# Annexin (ANXA11), Chlorocebus sabaeus

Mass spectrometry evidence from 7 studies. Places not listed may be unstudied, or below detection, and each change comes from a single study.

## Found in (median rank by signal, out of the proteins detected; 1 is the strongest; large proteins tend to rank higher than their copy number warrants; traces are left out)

  COS-7 cells: #580 of 7900 (1 study)
  Vero E6 cells (Chlorocebus sabaeus with Severe acute respiratory syndrome coronavirus 2): #380 of 2900 (6 studies, 200 to 1400)
  Vero E6 cells: #1600 of 5100 (2 studies, 1500 to 1800)